## Cricetulus griseus Septin2 – Septin-2 [G3H4V1]

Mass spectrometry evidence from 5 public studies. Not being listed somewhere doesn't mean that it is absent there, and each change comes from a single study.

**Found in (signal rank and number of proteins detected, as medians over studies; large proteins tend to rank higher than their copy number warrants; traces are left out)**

CHO-K1 cells — no. 350 of 3700 (4 studies, 220 to 540)
CHO-K1GS cells — no. 460 of 4700 (1 study)

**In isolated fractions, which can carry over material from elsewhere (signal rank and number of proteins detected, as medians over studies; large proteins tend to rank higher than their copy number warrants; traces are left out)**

CHO cells, culture medium — no. 350 of 1400 (1 study)